Title: Mus musculus Pwwp4a (PWWP domain containing 4A)

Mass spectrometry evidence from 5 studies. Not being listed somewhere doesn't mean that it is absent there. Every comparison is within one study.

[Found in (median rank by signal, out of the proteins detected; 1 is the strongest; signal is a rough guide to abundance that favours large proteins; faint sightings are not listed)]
* MIN6 cells — #2400 of 8300 (1 study)
* hepatoma cells — #2600 of 8600 (1 study)
* astrocytes — #2300 of 6200 (1 study)
* primary neurons — #5500 of 9200 (1 study)

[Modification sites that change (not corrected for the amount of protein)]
* S53 phosphorylation (Q52KH6): 450 mOsm/l medium vs 350 mOsm/l control, both at 37 °C [quiescent primary lung fibroblasts from mice, grown to confluence in culture]: 1.6x lower (n=2)
* S53 phosphorylation (Q52KH6): 32 °C vs 37 °C, both in 350 mOsm/l medium [quiescent primary lung fibroblasts from mice, grown to confluence in culture]: 1.7x lower (n=2)